Caenorhabditis elegans pid-3 Protein pid-3

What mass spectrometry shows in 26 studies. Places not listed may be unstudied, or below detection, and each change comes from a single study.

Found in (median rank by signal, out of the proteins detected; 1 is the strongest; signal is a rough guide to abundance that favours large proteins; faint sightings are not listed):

- embryo  rank 440 of 1900 (1 study)
- gravid adult  rank 940 of 3400 (1 study)
- gonad  rank 900 of 2500 (1 study)
- whole body  rank 1500 of 5100 (7 studies, 890 to 3000)
- whole organism  rank 1400 of 4500 (5 studies, 1300 to 2000)
- whole animal  rank 1600 of 4700 (4 studies, 1200 to 2100)
- young adult  rank 1900 of 5200 (2 studies, 1100 to 2800)
- adult worm  rank 1400 of 2100 (1 study)
- L4 larva  rank 3300 of 6000 (1 study)

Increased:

- single whole adult Caenorhabditis elegans worms | adult day 10 vs adult day 5 | 1.7x (n=10)
- 1-day-old adult Caenorhabditis elegans wild-type worms | cisplatin (300 ug/ml, 6 h) vs untreated | 1.4x (n=4)
- 1-day-old adult Caenorhabditis elegans sek-1 mutant worms | cisplatin (300 ug/ml, 6 h) vs untreated, in sek-1 mutants | 1.4x (n=4)

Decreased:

- single whole aged Caenorhabditis elegans worms | mobility class C vs mobility class B | 1.6x (n=10)
- whole L1 larvae of Caenorhabditis elegans (wild type N2) | UV-B (60 mJ/cm2, 6 h) vs mock treatment | 2.6x (n=5)
- whole L1 larvae of Caenorhabditis elegans lin-52(n771) mutants | UV-B (60 mJ/cm2, 6 h) vs mock treatment | 2.7x (n=5)
- soluble fraction of lysate from non-synchronized hsp-17 deletion Caenorhabditis elegans heated at 37 °C | added Hsp17 vs no added chaperone | 2x (n=4)
- soluble fraction of lysate from non-synchronized hsp-17 deletion Caenorhabditis elegans heated at 37 °C | added Sip1 vs no added chaperone | 1.8x (n=4)

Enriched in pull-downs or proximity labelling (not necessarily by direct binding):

- anti-PID-1 immunoprecipitations from nongravid adult Caenorhabditis elegans extracts | PID-1 immunoprecipitation from wild type vs from pid-1 mutant | 46x (n=4)
- immunoprecipitates from wild-type Caenorhabditis elegans at day 5 of adulthood | anti-Lys48-linked polyubiquitin IP vs anti-FLAG control IP | quantified only in K48 polyUb IP (n=3)
- antiserum co-immunoprecipitations from lysate of mixed-stage Caenorhabditis elegans worms | Hsp16.2 pull-down vs pre-immune serum control, at 20 °C | quantified only in Hsp16.2 20 °C (n=3)
- TurboID proximity-labelling pull-downs from adult Caenorhabditis elegans | TurboID::PRG-1 pull-down vs TurboID::PIE-1 3'UTR control | 4x (n=3)

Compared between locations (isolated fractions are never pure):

- Caenorhabditis elegans | gonad vs intestine, tissue pooled from five worms | 10x higher (n=4)